Title: ATG16L1 – Autophagy related 16 like 1 in Chlorocebus sabaeus [A0A0D9R217]

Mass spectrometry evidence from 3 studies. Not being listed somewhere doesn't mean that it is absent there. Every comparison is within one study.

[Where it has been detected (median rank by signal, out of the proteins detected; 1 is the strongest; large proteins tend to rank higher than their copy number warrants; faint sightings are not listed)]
- Vero E6 cells (Chlorocebus sabaeus with Severe acute respiratory syndrome coronavirus 2)	rank 2400 of 5200 (2 studies, 2000 to 2800)
- Vero E6 cells	rank 2600 of 5100 (2 studies, 2100 to 3200)
- COS-7 cells	rank 3500 of 7900 (1 study)